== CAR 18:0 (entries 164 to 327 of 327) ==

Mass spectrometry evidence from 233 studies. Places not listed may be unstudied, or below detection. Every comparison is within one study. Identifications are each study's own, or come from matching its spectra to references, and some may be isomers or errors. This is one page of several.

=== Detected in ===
• testis (Mus musculus) — 1 study
• white adipose tissue (Mus musculus) — 1 study
• proximal small intestine (Mus musculus) — 1 study
• distal small intestine (Mus musculus) — 1 study
• gastric antrum (Mus musculus) — 1 study
• gastric corpus (Mus musculus) — 1 study
• quadriceps muscle (Mus musculus) — 1 study
• nucleus accumbens (Mus musculus) — 1 study
• cecal contents (Mus musculus with Clostridioides difficile) — 1 study
• epididymal adipose tissue (Mus musculus) — 1 study
• small intestine contents (Mus musculus) — 1 study
• soft tissue sarcoma (Mus musculus) — 1 study
• blood plasma (Mus musculus with Plasmodium chabaudi) — 1 study
• cecum (Mus musculus with Escherichia coli) — 1 study
• cecum (Mus musculus) — 1 study
• retina (Mus musculus) — 1 study
• intestinal epithelial cells (Mus musculus) — 1 study
• kidney epithelial cells (Mus musculus) — 1 study
• mesenchymal stem cells (Mus musculus) — 1 study
• spleen B cells (Mus musculus) — 1 study
• lung airways (Mus musculus) — 1 study
• blood CD8+ T cells (Mus musculus) — 1 study
• spleen and lymph node CD8+ T cells (Mus musculus) — 1 study
• blood serum (Mus musculus with Toxoplasma gondii) — 1 study
• cultured kidney cells (Mus musculus) — 1 study
• lung (Mus musculus with Mycobacterium tuberculosis) — 1 study
• adipose tissue (Mus musculus) — 1 study
• colon mucosa (Mus musculus) — 1 study
• CAR-T cells (Mus musculus) — 1 study
• inguinal adipose tissue (Mus musculus) — 1 study
• perigonadal adipose tissue (Mus musculus) — 1 study
• stomach contents (Mus musculus) — 1 study
• proximal small intestine contents (Mus musculus) — 1 study
• mid small intestine contents (Mus musculus) — 1 study
• distal small intestine contents (Mus musculus) — 1 study
• bone marrow myeloid cells (Mus musculus) — 1 study
• heart ventricle (Mus musculus) — 1 study
• feces (Mus musculus with Limosilactobacillus reuteri) — 1 study
• spleen (Mus musculus) — 1 study
• liver tumor (Mus musculus) — 1 study
• bronchoalveolar lavage fluid (Mus musculus) — 1 study
• articular chondrocytes (Mus musculus) — 1 study
• extensor digitorum longus muscle (Mus musculus) — 1 study
• gastrocnemius muscle (Mus musculus) — 1 study
• CD4+ T cells (Mus musculus) — 1 study
• portal vein plasma (Mus musculus) — 1 study
• small cell lung cancer cells (Mus musculus) — 1 study
• cerebrum (Mus musculus) — 1 study
• blood serum (Oncorhynchus mykiss) — 1 study
• infected red blood cells (Plasmodium falciparum with Homo sapiens) — 1 study
• intestine (Rattus norvegicus) — 1 study
• cortex (Rattus norvegicus) — 1 study
• hypothalamus (Rattus norvegicus) — 1 study
• gastrocnemius muscle (Rattus norvegicus) — 1 study
• skeletal muscle (vastus lateralis) (Rattus norvegicus) — 1 study
• heart (Rattus norvegicus) — 1 study
• kidney (Rattus norvegicus) — 1 study
• adrenal gland (Rattus norvegicus) — 1 study
• colon (Rattus norvegicus) — 1 study
• spleen (Rattus norvegicus) — 1 study
• ovary (Rattus norvegicus) — 1 study
• lung (Rattus norvegicus) — 1 study
• small intestine (Rattus norvegicus) — 1 study
• brown adipose tissue (Rattus norvegicus) — 1 study
• white adipose tissue (Rattus norvegicus) — 1 study
• vena cava (Rattus norvegicus) — 1 study
• cultured cells (Veillonella parvula) — 1 study
• small intestine lumen (microbial community with Homo sapiens) — 1 study
• stool (microbial community with Homo sapiens) — 1 study

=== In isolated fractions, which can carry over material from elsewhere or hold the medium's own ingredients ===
• endometrial mesenchymal stem cells, culture medium (Homo sapiens) — 1 study
• skeletal muscle, mitochondria (Homo sapiens) — 1 study
• BT-474 cells, culture medium (Homo sapiens) — 1 study
• frontal cortex, extracellular vesicles (Homo sapiens) — 1 study
• heart interstitial fluid, interstitial fluid (Mus musculus) — 1 study
• kidney interstitial fluid, interstitial fluid (Mus musculus) — 1 study
• liver interstitial fluid, interstitial fluid (Mus musculus) — 1 study
• lung interstitial fluid, interstitial fluid (Mus musculus) — 1 study
• mesenchymal stem cells, mitochondria (Mus musculus) — 1 study
• heart, mitochondria (Mus musculus) — 1 study
• skeletal muscle, mitochondria (Mus musculus) — 1 study
• kidney cortex, mitochondria (Rattus norvegicus) — 1 study

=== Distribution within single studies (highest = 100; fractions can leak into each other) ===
• Mus musculus: heart 100, kidney 24, lung 7, liver 6
• Mus musculus: heart interstitial fluid interstitial fluid 100, kidney interstitial fluid interstitial fluid 21, lung interstitial fluid interstitial fluid 18, liver interstitial fluid interstitial fluid 12
• Homo sapiens: 786-O cells 100, 786-M2A cells 96, 786-M1A cells 63, HK-2 cells 48

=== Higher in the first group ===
• 786-M1A ccRCC cells vs HK2 renal epithelial cells — human 786-M1A clear cell renal carcinoma metastatic cells cultured in Plasmax with 2.5% FBS vs human HK2 renal proximal tubule epithelial cells cultured in Plasmax with 2.5% FBS — 1.8× (n=12)
• 786-M2A ccRCC cells vs HK2 renal epithelial cells — human 786-M2A clear cell renal carcinoma metastatic cells cultured in Plasmax with 2.5% FBS vs human HK2 renal proximal tubule epithelial cells cultured in Plasmax with 2.5% FBS — 2.8× (n=12)
• 786-O ccRCC cells vs HK2 renal epithelial cells — human 786-O clear cell renal carcinoma cells cultured in Plasmax with 2.5% FBS vs human HK2 renal proximal tubule epithelial cells cultured in Plasmax with 2.5% FBS — 3.2× (n=12)
• pansteatitis vs healthy, in males — adipose tissue of wild-caught male Mozambique tilapia from Loskop Dam — 35× (n=9)
• high-fat diet with placebo vs chow diet — plasma of 129S6/SvEvTac mice from Taconic Farms — 2.4× (n=4)
• diet-induced obesity vs lean — blood plasma of male Wistar rats — 2.1× (n=4)
• long-chain triglyceride ketogenic diet vs control diet — plasma of mice bearing A375 human melanoma xenografts — 3.2× (n=11)
• LCT-MCT ketogenic diet vs control diet — plasma of mice bearing A375 human melanoma xenografts — 2.2× (n=10)
• long-chain triglyceride ketogenic diet vs control diet — plasma of mice bearing WM3000 human melanoma xenografts — 3.5× (n=12)
• LCT-MCT ketogenic diet vs control diet — plasma of mice bearing WM3000 human melanoma xenografts — 2.7× (n=12); this study has 4 more such comparisons
• high-fat diet vs low-fat control diet, before meal — blood plasma of rats fed a high-fat diet vs blood plasma of rats fed a low-fat control diet — 3.5× (n=10)
• high-fat diet vs low-fat control diet, after meal — blood plasma of rats fed a high-fat diet vs blood plasma of rats fed a low-fat control diet — 3.2× (n=10)
• streptozotocin-induced diabetes (16 weeks) vs non-diabetic vehicle — blood plasma of adult male FVB/NJ mice — 1.5× (n=6)
• diet-induced obesity vs lean — blood serum of male Wistar rats — 1.9× (n=5)
• offspring high-fat diet vs control diet, mothers on control diet — serum of adult male C57BL/6J mice — 2.4× (n=7)
• whole-body Gclc knockout vs wild type, both tamoxifen-treated — serum of adult mice — 2.6× (n=4)
• STZ plus high-fat diet (STAM) vs control at 7 weeks of age — serum of male C57BL/6 STAM-model mice at 7 weeks of age — 3× (n=5)
• STZ plus high-fat diet (STAM) vs control at 10 weeks of age — serum of male C57BL/6 STAM-model mice at 10 weeks of age — 4.2× (n=5)
• high-fat diet vs normal diet — serum of 6-week-old female CB-17 SCID mice — 1.7× (n=5)
• LPS plus IFNγ vs untreated — bone marrow-derived macrophages from mice — 2.5× (n=4)
• 40 uM Fasnall vs untreated — human BT-474 breast cancer cells (intracellular metabolites) — 2.3× (n=3)
• high-fat diet (placebo water) vs chow diet — cecal contents of 129S1/SvImJ mice — 9.7× (n=4)
• high-fat diet (placebo water) vs chow diet — cecal contents of 129S6/SvEvTac mice — 5.1× (n=4)
• high-fat diet (placebo water) vs chow diet — cecal contents of C57BL/6J mice — 7.2× (n=3)
• 30 h after C. difficile challenge vs before challenge — cecal content of cefoperazone-treated adult C57BL/6 mice — 2.6× (n=7)
• lactate plus nitrate vs lactate alone — Veillonella parvula cells grown anaerobically in SK medium — 12× (n=3)
• Spade vs wild type at 10 weeks — ear skin of mice at 10 weeks of age — 2.1× (n=3)
• exclusive enteral nutrition diet vs omnivore diet — stool of healthy adult volunteers — 2.1× (n=10)
• age 2 months vs birth — feces of infants and young children — 3.3× (n=40)
• age 6 months vs birth — feces of infants and young children — 3.3× (n=40)
• age 24 months vs birth — feces of infants and young children — 1.5× (n=40)
• IDH1 knockdown vs no knockdown — glioma tumor neurospheres grown in culture — 4× (n=5)
• outer layer of 3D spheroid vs 2D monolayer — human HCT 116 colon carcinoma cells — 7.6× (n=4)
• Dars2 knockout vs control, both Dars2 fl/fl mice given tamoxifen — intestinal epithelial cells from the proximal small intestine of adult Dars2 fl/fl mice — 4.6× (n=8)
• ndufs2-/- vs wild type — whole 7-day-old zebrafish larvae — 2× (n=3)
• Cox10 knockout vs Cox10 floxed control — liver of adult mice with AAV-mediated hepatocyte Cox10 deletion or floxed controls — 11× (n=5)
• Fasnall (6 h) vs control — liver of adult female NSG mice — 1.5× (n=3)
• beta-thalassemia model vs wild type — liver of aged mice vs liver of aged C57BL/6 mice — 3.1× (n=9)
• Berkeley sickle cell model vs wild type — liver of aged mice vs liver of aged C57BL/6 mice — 2.3× (n=8)
• GalNAc-siChREBP vs GalNAc-siCtrl — liver of male obese-prone CD Sprague Dawley rats fed a high-fat/high-sucrose diet — 2.4× (n=4)
• long-chain triglyceride ketogenic diet vs control diet — WM3311 human melanoma xenograft tumors in mice — 1.7× (n=9)
• newborn (day of birth) vs near-term fetus (gestational day 142) — right ventricle heart tissue of near-term fetal and newborn sheep — 14× (n=7)
• SC144 vs vehicle, both in monocrotaline rats — right ventricular free wall of adult male rats — 1.8× (n=10)
• treated diabetic vs untreated diabetic — soleus muscle of mice — 3.3× (n=5)
• 0.05 mM metformin (24 h) vs untreated — human SUM-159 breast cancer cells — 1.8× (n=4)
• FTD with GRN mutation vs controls — postmortem superior frontal grey matter of human brain — 3.6× (n=6)
• dnPI3K transgene (homozygous) vs non-transgenic, females — ventricles of approximately 20-week-old female FVB/N mice — 1.9× (n=11)
• dnPI3K transgene (heterozygous) vs non-transgenic, females — ventricles of approximately 20-week-old female FVB/N mice — 1.6× (n=10)

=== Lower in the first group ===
• caloric restriction vs no restriction — blood plasma of LDLR-/- mice fed a high-fat high-sucrose diet — 1.7× (n=5)
• convalescent COVID-19 with rapidly faded antibodies vs healthy — blood plasma of adult humans — 2.2× (n=30)
• low vs adequate vitamin A status — plasma of lactating women — 1.7× (n=5)
• septic shock with gram-negative bloodstream infection vs ICU controls — blood plasma of adult intensive care unit patients — 1.7× (n=21)
• Plasmodium falciparum malaria vs before infection — serum of children — 2.6× (n=99)
• killed Citrobacter rodentium (4 h) vs untreated — bone marrow-derived macrophages from mice — 1.8× (n=4)
• killed Listeria innocua (4 h) vs untreated — bone marrow-derived macrophages from mice — 1.7× (n=4)
• 5 uM TVB-2640 (24 h) vs DMSO control — human BT-474 breast cancer cells — 3.8× (n=3)
• 5 uM TVB-3166 (24 h) vs DMSO control — human BT-474 breast cancer cells — 3.5× (n=3)
• 12 h after C. difficile challenge vs before challenge — cecal content of cefoperazone-treated adult C57BL/6 mice — 2.1× (n=7)
• 129S6 vs C57BL/6J — cecal contents of male 129S6 mice fed a high-fat diet vs cecal contents of male C57BL/6J mice fed a high-fat diet — 2.2× (n=6)
• 5 nM rotenone vs vehicle (DMSO) — whole zebrafish embryos at 48 h post-fertilization — 1.9× (n=3)
• vegan diet vs omnivore diet — stool of healthy adult volunteers — 3× (n=8)
• grain-based chow vs low-fiber purified diet, both with anti-PD-1 — feces of female C57BL/6J mice bearing subcutaneous tumors — 14× (n=6)
• specific pathogen free microbiota vs germ-free — feces of adult male C57BL/6 mice — 1.8× (n=6)
• 5 days low serum vs standard culture, patient fibroblasts — cultured human fibroblasts from patients — 3.3× (n=7)
• 5 days low serum vs standard culture, control fibroblasts — cultured human fibroblasts from patients — 2.7× (n=7)
• ACADM knockdown (shACADM4) vs scrambled shRNA — human GSC 8-11 glioblastoma stem-like cells — 3.2× (n=4, technical repeats)
• ACADM knockdown (shACADM6) vs scrambled shRNA — human GSC 8-11 glioblastoma stem-like cells — 2.1× (n=4, technical repeats)
• ACADM shRNA knockdown vs scrambled shRNA — human GSC 8-11 glioma stem cells — 2.6× (n=4, technical repeats)
• 11 Gy irradiation vs no irradiation, both iron-infused — heart of adult mice — 1.9× (n=5)
• aged (112 weeks) vs young (8 weeks) — liver of male C57BL/6J mice — 2× (n=5)
• hypoxia vs normoxia — bone marrow mesenchymal stem cells from mouse, commercially obtained, cultured — 1.7× (n=4)
• SCAP knockout vs wild type, anti-CD40 24 h — splenic B cells isolated from mice — 3.2× (n=4)
• caPI3K transgene (homozygous) vs non-transgenic, females — ventricles of approximately 20-week-old female FVB/N mice — 1.6× (n=12)
• caPI3K transgene (heterozygous) vs non-transgenic, females — ventricles of approximately 20-week-old female FVB/N mice — 2.1× (n=9)

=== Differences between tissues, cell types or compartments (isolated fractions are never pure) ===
• kidney vs heart — Mus musculus — 5.8× lower (n=8)
• kidney vs heart interstitial fluid — Mus musculus interstitial fluid — 6.2× lower (n=8)
• liver vs heart — Mus musculus — 21× lower (n=8)
• liver vs heart interstitial fluid — Mus musculus interstitial fluid — 11× lower (n=8)
• lung vs heart — Mus musculus — 12× lower (n=7)
• lung vs heart interstitial fluid — Mus musculus interstitial fluid — 4.1× lower (n=8)